## Bos taurus ADI1 – Acireductone dioxygenase [Q3ZBL1]

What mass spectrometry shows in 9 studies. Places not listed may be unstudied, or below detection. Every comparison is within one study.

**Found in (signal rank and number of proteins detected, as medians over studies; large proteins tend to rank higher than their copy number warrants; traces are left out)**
submandibular gland; no. 350 of 3100 (1 study)
liver; no. 310 of 720 (1 study)
kidney; no. 960 of 5200 (1 study)
rumen epithelium; no. 1300 of 3000 (1 study)
corpus luteum; no. 1100 of 1700 (1 study)
anterior pituitary; no. 1900 of 3800 (1 study)
testis; no. 2200 of 4400 (1 study)
arcuate nucleus; no. 2400 of 4300 (1 study)

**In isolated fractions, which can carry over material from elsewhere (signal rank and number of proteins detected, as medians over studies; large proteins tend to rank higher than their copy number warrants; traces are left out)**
liver, membranes; no. 280 of 1000 (1 study)